== Os12g0573200 (Os12g0573200 protein), Oryza sativa ==

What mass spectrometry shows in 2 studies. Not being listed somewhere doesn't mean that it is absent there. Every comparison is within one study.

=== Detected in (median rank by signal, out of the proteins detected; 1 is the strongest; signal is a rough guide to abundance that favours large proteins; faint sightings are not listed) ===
leaf; no. 3600 of 7700 (2 studies, 3000 to 4100)
seed; no. 4000 of 6000 (1 study)

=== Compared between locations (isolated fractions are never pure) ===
seed vs leaf, in Oryza sativa: 1.9× lower (n=3)